H671_5g14786 – C-1-tetrahydrofolate synthase, cytoplasmic, Cricetulus griseus [G3H4Z5]

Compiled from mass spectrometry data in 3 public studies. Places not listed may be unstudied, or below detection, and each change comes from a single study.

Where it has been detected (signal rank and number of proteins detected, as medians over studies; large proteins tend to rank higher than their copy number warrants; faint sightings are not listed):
• CHO cells — rank 26 of 1100 (1 study)
• V79 cells — rank 64 of 2200 (1 study)

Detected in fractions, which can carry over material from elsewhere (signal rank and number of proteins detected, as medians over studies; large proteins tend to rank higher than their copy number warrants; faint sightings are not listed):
• CHO cells, subcellular fractions pooled — rank 69 of 4600 (1 study)